## PXG5, Probable peroxygenase 5 in Arabidopsis thaliana

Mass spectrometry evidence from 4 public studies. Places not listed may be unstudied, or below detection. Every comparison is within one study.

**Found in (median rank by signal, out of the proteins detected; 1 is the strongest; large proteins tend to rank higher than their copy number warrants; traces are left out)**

* seed; rank 430 of 7800 (1 study)
* dry seed; rank 520 of 2800 (1 study)

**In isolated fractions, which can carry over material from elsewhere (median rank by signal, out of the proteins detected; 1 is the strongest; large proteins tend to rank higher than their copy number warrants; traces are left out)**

* seed, polysomes; rank 1300 of 6400 (1 study)
* seed, monosomes; rank 1900 of 6300 (1 study)

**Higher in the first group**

* seeds of Arabidopsis thaliana accession Cvi-0 vs seeds of Arabidopsis thaliana accession Col-0; Cvi-0 vs Col-0, imbibed seeds, monosomal fraction: 3x (n=3)
* Arabidopsis thaliana plants; carbon starvation vs control with carbon, in atg8 nine-gene mutant: quantified only in atg8 carbon starvation (n=4)

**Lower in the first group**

* seeds of Arabidopsis thaliana accession Col-0; imbibed (48 h) vs after-ripened seeds, monosomal fraction: 10x (n=3)